## Protein abundance in Staphylococcus aureus JE2 grown on brain heart infusion agar (1 to 422 of 1267)

The methicillin-resistant Staphylococcus aureus strain JE2, a USA300 derivative, was grown overnight on brain heart infusion (BHI) agar, a nutrient-rich laboratory medium. Cells were scraped off, lysed in urea buffer, and the soluble proteins were measured. This condition served as the reference for comparing growth on serum and milk.

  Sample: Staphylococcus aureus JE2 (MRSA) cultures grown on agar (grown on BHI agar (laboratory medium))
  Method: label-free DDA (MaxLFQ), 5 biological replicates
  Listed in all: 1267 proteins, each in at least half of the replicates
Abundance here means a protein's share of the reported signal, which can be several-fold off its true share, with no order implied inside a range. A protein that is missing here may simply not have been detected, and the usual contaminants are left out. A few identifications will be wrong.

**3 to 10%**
  acpP Acyl carrier protein
  cspA Cold shock protein CspA
  ptsH Phosphocarrier protein HPr
  SAUSA300_0816 UPF0337 protein SAUSA300_0816

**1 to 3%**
  asp23 Alkaline shock protein 23
  hup DNA-binding protein HU
  pflB Formate acetyltransferase
  rpmC Large ribosomal subunit protein uL29
  rpmD Large ribosomal subunit protein uL30
  rpoY DNA-directed RNA polymerase subunit epsilon
  SAUSA300_0777 Cold shock protein CspA
  SAUSA300_1258 Tautomerase
  SAUSA300_1581 Uncharacterized protein
  SAUSA300_1795 UPF0342 protein SAUSA300_1795
  SAUSA300_2132 UPF0457 protein SAUSA300_2132
  trxA Thioredoxin
  tuf Elongation factor Tu

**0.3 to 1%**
  ahpC Alkyl hydroperoxide reductase C
  copZ Copper chaperone CopZ
  dltC D-alanyl carrier protein
  eno Enolase
  esxA Type VII secretion system extracellular protein A
  fba Fructose-bisphosphate aldolase
  fda Fructose-bisphosphate aldolase class 1
  frr Ribosome-recycling factor
  fusA Elongation factor G
  gap Glyceraldehyde-3-phosphate dehydrogenase
  infA Translation initiation factor IF-1
  ldh2 L-lactate dehydrogenase 2
  mecA Penicillin-binding protein 2
  pdhB Pyruvate dehydrogenase E1 component subunit beta
  psmA1/psmA2 Phenol-soluble modulin alpha 1 peptide
  psmA4 Phenol-soluble modulin alpha 4 peptide
  rplF Large ribosomal subunit protein uL6
  rplL Large ribosomal subunit protein bL12
  rplM Large ribosomal subunit protein uL13
  rplN Large ribosomal subunit protein uL14
  rplQ Large ribosomal subunit protein bL17
  rplY Large ribosomal subunit protein bL25
  rpmE2 Large ribosomal subunit protein bL31B
  rpoZ DNA-directed RNA polymerase subunit omega
  rpsB Small ribosomal subunit protein uS2
  rpsC Small ribosomal subunit protein uS3
  rpsF Small ribosomal subunit protein bS6
  rpsQ Small ribosomal subunit protein uS17
  SAUSA300_0172 Uncharacterized protein
  SAUSA300_0331 Uncharacterized protein
  SAUSA300_0385 General stress protein 17M-like domain-containing protein
  SAUSA300_0602 Uncharacterized protein
  SAUSA300_0693 Putative lipoprotein
  SAUSA300_0789 Putative thioredoxin
  SAUSA300_0995 Dihydrolipoamide acetyltransferase component of pyruvate dehydrogenase complex
  SAUSA300_1215 Phage protein
  SAUSA300_1303 YozC
  SAUSA300_1323 Scaffold protein Nfu/NifU N-terminal domain-containing protein
  SAUSA300_1582 UPF0337 protein SAUSA300_1582
  SAUSA300_1656 Putative universal stress protein SAUSA300_1656
  SAUSA300_1690 Putative thioredoxin
  SAUSA300_1857 Cytosolic protein
  SAUSA300_1975 Uncharacterized leukocidin-like protein 2
  SAUSA300_2246 YokE-like PH domain-containing protein
  SAUSA300_2315 Uncharacterized lipoprotein SAUSA300_2315
  ssaA Secretory antigen SsaA
  tsf Elongation factor Ts
  xseB Exodeoxyribonuclease 7 small subunit

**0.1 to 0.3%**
  ackA Acetate kinase
  adh Alcohol dehydrogenase
  ald1 Alanine dehydrogenase 1
  atl Bifunctional autolysin
  atpA ATP synthase subunit alpha
  atpD ATP synthase subunit beta
  carA Carbamoyl phosphate synthase small chain
  clfA Clumping factor A
  codY Global transcriptional regulator CodY
  crr PTS system glucose-specific EIIA component
  cysK Cysteine synthase
  deoC Deoxyribose-phosphate aldolase
  dnaK Chaperone protein DnaK
  ebpS Elastin-binding protein EbpS
  ffh Signal recognition particle protein
  floA Flotillin-like protein FloA
  ftnA Bacterial non-heme ferritin
  ftsZ Cell division protein FtsZ
  gatC Aspartyl/glutamyl-tRNA(Asn/Gln) amidotransferase subunit C
  gcvH Glycine cleavage system H protein
  glmS Glutamine--fructose-6-phosphate aminotransferase [isomerizing]
  gpsB Cell cycle protein GpsB
  greA Transcription elongation factor GreA
  groES Co-chaperonin GroES
  gudB Glutamate dehydrogenase
  hchA Protein/nucleic acid deglycase HchA
  hlgB Gamma-hemolysin component B
  hpf Ribosome hibernation promotion factor
  isaA Probable transglycosylase IsaA
  isaB Immunodominant staphylococcal antigen B
  ldh1 L-lactate dehydrogenase 1
  lip triacylglycerol lipase
  lpdA Dihydrolipoyl dehydrogenase
  mqo Probable malate:quinone oxidoreductase
  msrR Regulatory protein MsrR
  pdhA Pyruvate dehydrogenase E1 component subunit alpha
  pdxS Pyridoxal 5'-phosphate synthase subunit PdxS
  pgi Glucose-6-phosphate isomerase
  pgk Phosphoglycerate kinase
  pnp Polyribonucleotide nucleotidyltransferase
  ppaC Probable manganese-dependent inorganic pyrophosphatase
  prsA Foldase protein PrsA
  pyk Pyruvate kinase
  qoxA Probable quinol oxidase subunit 2
  rplA Large ribosomal subunit protein uL1
  rplB Large ribosomal subunit protein uL2
  rplC Large ribosomal subunit protein uL3
  rplD Large ribosomal subunit protein uL4
  rplE Large ribosomal subunit protein uL5
  rplJ Large ribosomal subunit protein uL10
  rplK Large ribosomal subunit protein uL11
  rplO Large ribosomal subunit protein uL15
  rplP Large ribosomal subunit protein uL16
  rplR Large ribosomal subunit protein uL18
  rplU Large ribosomal subunit protein bL21
  rplV Large ribosomal subunit protein uL22
  rplW Large ribosomal subunit protein uL23
  rplX Large ribosomal subunit protein uL24
  rpmA Large ribosomal subunit protein bL27
  rpmF Large ribosomal subunit protein bL32
  rpoA DNA-directed RNA polymerase subunit alpha
  rpoE Probable DNA-directed RNA polymerase subunit delta
  rpsA Small ribosomal subunit protein bS1
  rpsD Small ribosomal subunit protein uS4
  rpsE Small ribosomal subunit protein uS5
  rpsG Small ribosomal subunit protein uS7
  rpsH Small ribosomal subunit protein uS8
  rpsI Small ribosomal subunit protein uS9
  rpsJ Small ribosomal subunit protein uS10
  rpsK Small ribosomal subunit protein uS11
  rpsM Small ribosomal subunit protein uS13
  rpsP Small ribosomal subunit protein bS16
  rpsS Small ribosomal subunit protein uS19
  rpsT Small ribosomal subunit protein bS20
  sarA Transcriptional regulator SarA
  SAUSA300_0003 Uncharacterized protein
  SAUSA300_0079 Putative lipoprotein
  SAUSA300_0136 Cell wall surface anchor family protein
  SAUSA300_0320 triacylglycerol lipase
  SAUSA300_0372 Putative lipoprotein
  SAUSA300_0373 Uncharacterized protein
  SAUSA300_0453 Nucleoid-associated protein SAUSA300_0453
  SAUSA300_0555 3-hexulose-6-phosphate synthase
  SAUSA300_0664 Uncharacterized protein
  SAUSA300_0723 GrpB family protein
  SAUSA300_0724 Putative lipoprotein
  SAUSA300_0790 Putative arsenate reductase
  SAUSA300_0839 NIF system FeS cluster assembly NifU C-terminal domain-containing protein
  SAUSA300_0844 Type II NADH:quinone oxidoreductase
  SAUSA300_0857 Putative peptidyl-prolyl cis-trans isomerase
  SAUSA300_0931 DUF2187 domain-containing protein
  SAUSA300_1042 DNA polymerase beta
  SAUSA300_1058 Alpha-hemolysin
  SAUSA300_1067 Antibacterial protein
  SAUSA300_1068 Antibacterial protein
  SAUSA300_1180 Phage protein
  SAUSA300_1230 Uncharacterized protein
  SAUSA300_1238 UPF0291 protein SAUSA300_1238
  SAUSA300_1373 Ferredoxin
  SAUSA300_1572 UPF0473 protein SAUSA300_1572
  SAUSA300_1652 UspA domain-containing protein
  SAUSA300_1685 UPF0478 protein SAUSA300_1685
  SAUSA300_1687 FtsK/SpoIIIE family protein
  SAUSA300_1698 YtxH domain-containing protein
  SAUSA300_1804 Glucosamine-6-phosphate isomerase
  SAUSA300_1861 UPF0435 protein SAUSA300_1861
  SAUSA300_1904 Phage protein
  SAUSA300_1974 Uncharacterized leukocidin-like protein 1
  SAUSA300_2164 Uncharacterized protein
  SAUSA300_2212 DNA repair/chromosome segregation ATPase
  SAUSA300_2460 Acetyltransferase family protein
  SAUSA300_2639 Cold shock protein CspA
  sbi Immunoglobulin-binding protein Sbi
  sdrD Serine-aspartate repeat-containing protein D
  sodA Superoxide dismutase [Mn/Fe] 1
  spoVG Putative septation protein SpoVG
  sucC Succinate--CoA ligase [ADP-forming] subunit beta
  sucD Succinate--CoA ligase
  tdcB L-threonine dehydratase catabolic TdcB
  tig Trigger factor
  tkt Transketolase
  tpiA Triosephosphate isomerase
  tpx Thiol peroxidase
  traP Signal transduction protein TRAP
  valS Valine--tRNA ligase

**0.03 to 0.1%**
  A0A0H2XJK3 Conserved hypothetical phage protein
  accB Biotin carboxyl carrier protein of acetyl-CoA carboxylase
  acnA Aconitate hydratase
  acyP Acylphosphatase
  adhE Aldehyde-alcohol dehydrogenase
  adk Adenylate kinase
  ahpF Alkyl hydroperoxide reductase subunit F
  aldA Putative aldehyde dehydrogenase AldA
  aroB 3-dehydroquinate synthase
  asnS Asparagine--tRNA ligase
  atpC ATP synthase epsilon chain
  atpF ATP synthase subunit b
  atpG ATP synthase gamma chain
  atpH ATP synthase subunit delta
  carB Carbamoyl phosphate synthase large chain
  cdr Coenzyme A disulfide reductase
  chdC Coproheme decarboxylase
  clfB Clumping factor B
  clpC ATP-dependent Clp protease ATP-binding subunit ClpC
  clpL ATP-dependent Clp protease ATP-binding subunit ClpL
  clpP ATP-dependent Clp protease proteolytic subunit
  dat D-alanine aminotransferase
  ddh D-lactate dehydrogenase
  ddl D-alanine--D-alanine ligase
  deoB Phosphopentomutase
  deoD Purine nucleoside phosphorylase DeoD-type
  dltA D-alanine--D-alanyl carrier protein ligase
  dnaN Beta sliding clamp
  dps General stress protein 20U
  efp Elongation factor P
  fabF 3-oxoacyl-[acyl-carrier-protein] synthase 2
  fabG 3-oxoacyl-[acyl-carrier-protein] reductase
  fhs Formate--tetrahydrofolate ligase
  folA Dihydrofolate reductase
  folD Bifunctional protein FolD
  ftsA Cell division protein FtsA
  fumC Fumarate hydratase class II
  gatA Glutamyl-tRNA(Gln) amidotransferase subunit A
  gatB Aspartyl/glutamyl-tRNA(Asn/Gln) amidotransferase subunit B
  glmM Phosphoglucosamine mutase
  glnA Glutamine synthetase
  glpD Aerobic glycerol-3-phosphate dehydrogenase
  gltA Citrate synthase
  gltX Glutamate--tRNA ligase
  glyA Serine hydroxymethyltransferase
  glyQS Glycine--tRNA ligase
  groEL Chaperonin GroEL
  grpE Protein GrpE
  guaA GMP synthase [glutamine-hydrolyzing]
  guaB Inosine-5'-monophosphate dehydrogenase
  hisS Histidine--tRNA ligase
  hlgA Gamma-hemolysin component A
  hpt Hypoxanthine phosphoribosyltransferase
  hutU Urocanate hydratase
  icd Isocitrate dehydrogenase
  ileS Isoleucine--tRNA ligase
  ilvE Branched-chain-amino-acid aminotransferase
  infB Translation initiation factor IF-2
  infC Translation initiation factor IF-3
  katA Catalase
  ltaS Lipoteichoic acid synthase
  luxS S-ribosylhomocysteine lyase
  lysS Lysine--tRNA ligase
  msrB Peptide methionine sulfoxide reductase MsrB
  mtlA Mannitol-specific phosphotransferase enzyme IIA component
  mtlD Mannitol-1-phosphate 5-dehydrogenase
  murD UDP-N-acetylmuramoylalanine--D-glutamate ligase
  mvk mevalonate kinase
  nadE NH(3)-dependent NAD(+) synthetase
  nagD Acid sugar phosphatase
  nanA N-acetylneuraminate lyase
  ndk Nucleoside diphosphate kinase
  nusA Transcription termination/antitermination protein NusA
  nusG Transcription termination/antitermination protein NusG
  odhA 2-oxoglutarate dehydrogenase E1 component
  odhB Dihydrolipoyllysine-residue succinyltransferase component of 2-oxoglutarate dehydrogenase complex
  parC DNA topoisomerase 4 subunit A
  pbp2 peptidoglycan glycosyltransferase
  pckA Phosphoenolpyruvate carboxykinase (ATP)
  pdp Pyrimidine-nucleoside phosphorylase
  pdxT Pyridoxal 5'-phosphate synthase subunit PdxT
  pepF Oligopeptidase F
  pfkA ATP-dependent 6-phosphofructokinase
  plc 1-phosphatidylinositol phosphodiesterase
  prs Ribose-phosphate pyrophosphokinase
  pta Phosphate acetyltransferase
  ptsG PTS system glucose-specific EIICBA component
  ptsI Phosphoenolpyruvate-protein phosphotransferase
  purA Adenylosuccinate synthetase
  pyrB Aspartate carbamoyltransferase catalytic subunit
  pyrC Dihydroorotase
  pyrD Dihydroorotate dehydrogenase (quinone)
  pyrG CTP synthase
  pyrH Uridylate kinase
  queA S-adenosylmethionine:tRNA ribosyltransferase-isomerase
  rbfA Ribosome-binding factor A
  recA Protein RecA
  recQ DNA helicase RecQ
  rnj1 Ribonuclease J 1
  rnj2 Ribonuclease J 2
  rocA 1-pyrroline-5-carboxylate dehydrogenase
  rocD Ornithine aminotransferase
  rplI Large ribosomal subunit protein bL9
  rplS Large ribosomal subunit protein bL19
  rplT Large ribosomal subunit protein bL20
  rpmG2 Large ribosomal subunit protein bL33B
  rpoB DNA-directed RNA polymerase subunit beta
  rpoC DNA-directed RNA polymerase subunit beta'
  rpsL Small ribosomal subunit protein uS12
  rpsO Small ribosomal subunit protein uS15
  rpsR Small ribosomal subunit protein bS18
  rpsU Small ribosomal subunit protein bS21
  rqcP RNA-binding S4 domain-containing protein
  rsbV Anti-sigma factor antagonist
  rsbW Serine-protein kinase RsbW
  saeR Response regulator SaeR
  sarR HTH-type transcriptional regulator SarR
  SAUSA300_0025 5-nucleotidase family protein
  SAUSA300_0067 Universal stress protein family
  SAUSA300_0070 Putative lysophospholipase
  SAUSA300_0114 HTH-type transcriptional regulator SarS
  SAUSA300_0129 Diacetyl reductase [(S)-acetoin forming]
  SAUSA300_0234 nitric oxide dioxygenase
  SAUSA300_0309 Putative hemin import ATP-binding protein HrtA
  SAUSA300_0349 DUF1398 domain-containing protein
  SAUSA300_0358 Putative 5-methyltetrahydrofolate--homocysteine methyltransferase
  SAUSA300_0382 L-cystine uptake protein TcyP
  SAUSA300_0383 DNA-binding protein
  SAUSA300_0437 Lipoprotein
  SAUSA300_0474 Putative endoribonuclease L-PSP
  SAUSA300_0486 Polyribonucleotide nucleotidyltransferase
  SAUSA300_0535 Putative pyridoxal phosphate-dependent acyltransferase
  SAUSA300_0538 Uncharacterized epimerase/dehydratase SAUSA300_0538
  SAUSA300_0593 Cytosolic protein
  SAUSA300_0649 DUF47 domain-containing protein
  SAUSA300_0655 Probable transcriptional regulatory protein SAUSA300_0655
  SAUSA300_0672 HTH-type transcriptional regulator MgrA
  SAUSA300_0716 Ribonucleoside-diphosphate reductase
  SAUSA300_0717 ribonucleoside-diphosphate reductase
  SAUSA300_0746 TPR domain protein
  SAUSA300_0769 Putative lipoprotein
  SAUSA300_0841 Type II NADH:quinone oxidoreductase
  SAUSA300_0843 FeS cluster biogenesis domain-containing protein
  SAUSA300_0871 Uncharacterized protein SAUSA300_0871
  SAUSA300_0883 Putative surface protein
  SAUSA300_0912 Enoyl-[acyl-carrier-protein] reductase
  SAUSA300_0916 Putative phosphoesterase SAUSA300_0916
  SAUSA300_0985 Glutaredoxin domain-containing protein
  SAUSA300_0992 Putative lipoprotein
  SAUSA300_1006 UPF0637 protein SAUSA300_1006
  SAUSA300_1010 DUF2197 domain-containing protein
  SAUSA300_1052 Fibrinogen-binding protein
  SAUSA300_1057 Phage protein
  SAUSA300_1086 Putative cell-division initiation protein
  SAUSA300_1118 Uncharacterized protein
  SAUSA300_1119 Uncharacterized protein SAUSA300_1119
  SAUSA300_1204 DNA-binding protein
  SAUSA300_1248 Uncharacterized protein SAUSA300_1248
  SAUSA300_1318 DegV family protein
  SAUSA300_1321 Bacilliredoxin SAUSA300_1321
  SAUSA300_1463 Bacilliredoxin SAUSA300_1463
  SAUSA300_1474 Uncharacterized protein
  SAUSA300_1491 Proline dipeptidase
  SAUSA300_1495 Uncharacterized protein
  SAUSA300_1574 UPF0297 protein SAUSA300_1574
  SAUSA300_1624 MutT/nudix family protein
  SAUSA300_1648 Putative NADP-dependent malic enzyme
  SAUSA300_1674 Serine protease HtrA-like
  SAUSA300_1684 Maebl
  SAUSA300_1688 Phenylalanyl-tRNA synthetase (Beta subunit)
  SAUSA300_1697 Putative dipeptidase SAUSA300_1697
  SAUSA300_1703 Rhodanese-like domain protein
  SAUSA300_1725 Transaldolase
  SAUSA300_1787 HIT family protein
  SAUSA300_1788 YtxH domain-containing protein
  SAUSA300_1797 Uncharacterized protein
  SAUSA300_1803 Staphylococcal protein
  SAUSA300_1844 thioredoxin-dependent peroxiredoxin
  SAUSA300_1856 DJ-1/PfpI domain-containing protein
  SAUSA300_1863 YtxH domain-containing protein
  SAUSA300_1884 CamS sex pheromone cAM373
  SAUSA300_1890 Staphopain A
  SAUSA300_1902 Uncharacterized protein SAUSA300_1902
  SAUSA300_1909 Thioredoxin family protein
  SAUSA300_1916 Aminotransferase
  SAUSA300_2042 HMA domain-containing protein
  SAUSA300_2097 NAD(P)-binding domain-containing protein
  SAUSA300_2144 Alkaline shock response membrane anchor protein AmaP
  SAUSA300_2254 Putative 2-hydroxyacid dehydrogenase SAUSA300_2254
  SAUSA300_2259 Putative transcriptional regulator
  SAUSA300_2327 Pyridoxamine 5-phosphate oxidase putative domain-containing protein
  SAUSA300_2328 DUF4889 domain-containing protein
  SAUSA300_2378 Uncharacterized protein
  SAUSA300_2403 Putative lipoprotein
  SAUSA300_2418 Carboxymuconolactone decarboxylase-like domain-containing protein
  SAUSA300_2484 Hydroxymethylglutaryl-CoA synthase
  SAUSA300_2503 Secretory antigen SsaA
  SAUSA300_2518 Uncharacterized hydrolase SAUSA300_2518
  SAUSA300_2542 Putative long chain fatty acid-CoA ligase VraA
  SAUSA300_2562 Uncharacterized protein SAUSA300_2562
  SAUSA300_2579 N-acetylmuramoyl-L-alanine amidase domain protein
  SAUSA300_2581 Putative surface anchored protein
  SAUSA300_2620 UPF0312 protein SAUSA300_2620
  scdA Iron-sulfur cluster repair protein ScdA
  sdaAA L-serine dehydratase
  sdhA succinate dehydrogenase
  sdhB Succinate dehydrogenase iron-sulfur subunit
  sdrC Serine-aspartate repeat-containing protein C
  sdrE Serine-aspartate repeat-containing protein E
  secA1 Protein translocase subunit SecA 1
  serS Serine--tRNA ligase
  sle1 N-acetylmuramoyl-L-alanine amidase sle1
  spsB Signal peptidase I
  srrA Transcriptional regulatory protein SrrA
  sufT Fe-S protein maturation auxiliary factor SufT
  tarI1 Ribitol-5-phosphate cytidylyltransferase 1
  thiD pyridoxal kinase
  thrS Threonine--tRNA ligase
  trxB Thioredoxin reductase
  upp Uracil phosphoribosyltransferase
  ybeY Endoribonuclease YbeY

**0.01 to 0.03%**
  argS Arginine--tRNA ligase
  aspS Aspartate--tRNA ligase
  SAUSA300_0173 DUF4242 domain-containing protein
  SAUSA300_0325 Glycine cleavage H-protein
  SAUSA300_0377 Putative lipoprotein
  SAUSA300_0725 Bacillithiol system redox-active protein YtxJ
  SAUSA300_0938 Phage protein
  SAUSA300_2255 Monooxygenase family protein
  sodM Superoxide dismutase [Mn/Fe] 2
  uvrA UvrABC system protein A
  xpt Xanthine phosphoribosyltransferase

Small, highly expressed proteins dominate the top of the list, including the cold shock protein CspA, the phosphocarrier HPr, acyl carrier protein, the alkaline shock protein Asp23 and the nucleoid protein HU, together with many ribosomal proteins and elongation factor Tu. PBP2a, encoded by mecA and responsible for methicillin resistance, ranks high, as expected for an MRSA strain. Phenol-soluble modulin alpha peptides and the type VII secretion substrate EsxA are also well represented.